gem-4, Gon-2 Extragenic Modifier, Caenorhabditis elegans [Q22422]

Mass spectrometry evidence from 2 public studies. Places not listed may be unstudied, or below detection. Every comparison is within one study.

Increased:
  UV-B (60 mJ/cm2, 6 h) vs mock treatment, in whole L1 larvae of Caenorhabditis elegans (wild type N2): 2x (n=5)
  UV-B (60 mJ/cm2, 6 h) vs mock treatment, in whole L1 larvae of Caenorhabditis elegans lin-52(n771) mutants: 1.8x (n=5)
  day 6 vs day 0, wild type, in insoluble protein aggregates from Caenorhabditis elegans: 20x (n=3)